## Glucono-1,5-lactone

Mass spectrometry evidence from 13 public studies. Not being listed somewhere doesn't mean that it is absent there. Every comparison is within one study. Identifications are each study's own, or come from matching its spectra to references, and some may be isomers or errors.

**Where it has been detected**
- peritoneal macrophages (Mus musculus): 2 studies
- fruit (Eriobotrya japonica): 1 study
- blood plasma (Homo sapiens): 1 study
- platelets (Homo sapiens): 1 study
- BT-474 cells (Homo sapiens): 1 study
- blood (Homo sapiens): 1 study
- left ventricle (Homo sapiens): 1 study
- right ventricle (Homo sapiens): 1 study
- macrophages (Mus musculus): 1 study
- macrophages (Mus musculus with Homo sapiens): 1 study
- peritoneal macrophages (Mus musculus with Homo sapiens): 1 study
- blood plasma (Mus musculus): 1 study
- fruit (Prunus armeniaca): 1 study
- cerebral cortex (Rattus norvegicus): 1 study
- right atrium (Rattus norvegicus): 1 study
- cultured cells (Trypanosoma brucei brucei): 1 study

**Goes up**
- human BT-474 breast cancer cells (intracellular metabolites); 5 mM dimethylmalonate vs untreated: 2.7x (n=3)
- human BT-474 breast cancer cells (intracellular metabolites); 40 uM Fasnall plus 5 mM dimethylmalonate vs 40 uM Fasnall alone: 2x (n=3)
- cultured bloodstream-form Trypanosoma brucei brucei strain 427 cells; MIPS15 (1 µM, 5 h) vs DMSO: 1.6x (n=4)
- donated human platelet concentrates in plasma; 4 °C with agitation vs 22 °C with agitation, day 14 of storage: 1.6x (n=8)
- donated human platelet concentrates in plasma; 4 °C without agitation vs 22 °C with agitation, day 14 of storage: 1.6x (n=8)